At5g65840 (Thioredoxin superfamily protein) in Arabidopsis thaliana [AT5G65840]

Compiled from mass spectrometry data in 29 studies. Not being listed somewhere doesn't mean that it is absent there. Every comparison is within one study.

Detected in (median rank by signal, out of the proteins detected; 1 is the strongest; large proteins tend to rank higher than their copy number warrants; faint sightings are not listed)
• leaf epidermis (Arabidopsis thaliana with Fusarium graminearum)	no. 1300 of 3600 (1 study)
• shoot	no. 1500 of 4800 (2 studies, 1200 to 1800)
• seedling	no. 1800 of 4700 (11 studies, middle half 1600 to 2000)
• leaf epidermis	no. 1600 of 3700 (1 study)
• leaf	no. 1500 of 2800 (8 studies, middle half 1100 to 1700)
• rosette	no. 1800 of 3800 (3 studies, 1400 to 1800)
• whole plant	no. 2300 of 5600 (4 studies, 1700 to 3800)
• seedling (Arabidopsis thaliana with Actinacidiphila cocklensis)	no. 1600 of 2400 (1 study)
• seedling (Arabidopsis thaliana with Actinacidiphila bryophytorum)	no. 1600 of 2400 (1 study)

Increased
• 24 h white light vs 0 h (etiolated) [whole seedlings of Arabidopsis thaliana Col-0 grown 3 days in the dark]: 3.4x (n=3)
• 48 h white light vs 0 h (etiolated) [whole seedlings of Arabidopsis thaliana Col-0 grown 3 days in the dark]: 3.4x (n=3)
• 72 h white light vs 0 h (etiolated) [whole seedlings of Arabidopsis thaliana Col-0 grown 3 days in the dark]: 5.8x (n=3)
• 96 h white light vs 0 h (etiolated) [whole seedlings of Arabidopsis thaliana Col-0 grown 3 days in the dark]: 5.8x (n=3)

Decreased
• pNHP1 line vs wild type [leaves of 28-day-old Arabidopsis thaliana plants]: 2.3x (n=3)
• pNHP2 line vs wild type [leaves of 28-day-old Arabidopsis thaliana plants]: 2.3x (n=3)
• var1-1 mutant vs wild type, under cold stress at 12 °C [whole Arabidopsis thaliana plants]: 2.1x (n=3)
• proUBQ10::sfGFP-MfnG (OMY-producing) vs wild type [shoots of 14-day-old Arabidopsis thaliana seedlings grown on MS Gelzan plates]: 2x (n=3)
• nitrogen starvation vs control with nitrogen [Arabidopsis thaliana Col-0 plants]: 5.6x (n=4)
• carbon starvation vs control with carbon, in atg5 knockout [Arabidopsis thaliana plants]: quantified only in atg5 control (n=4)
• nitrogen starvation vs control with nitrogen, in atg5 knockout [Arabidopsis thaliana plants]: 22x (n=4)
• carbon starvation vs control with carbon, in atg8 nine-gene mutant [Arabidopsis thaliana plants]: quantified only in atg8 control (n=4)
• nitrogen starvation vs control with nitrogen, in atg8 nine-gene mutant [Arabidopsis thaliana plants]: 5.7x (n=4)